Equus caballus NECTIN2 – poliovirus receptor-related 2 (herpesvirus entry mediator B)

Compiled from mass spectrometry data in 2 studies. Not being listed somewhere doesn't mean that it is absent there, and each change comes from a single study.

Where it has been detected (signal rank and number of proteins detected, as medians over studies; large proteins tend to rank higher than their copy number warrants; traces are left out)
  superficial digital flexor tendon — rank 2500 of 4600 (1 study)
  left ventricle — rank 2600 of 4500 (1 study)
  common digital extensor tendon — rank 2400 of 3800 (1 study)
  right ventricle — rank 2700 of 4600 (1 study)
  right atrium — rank 2900 of 4800 (1 study)
  left atrium — rank 2900 of 4500 (1 study)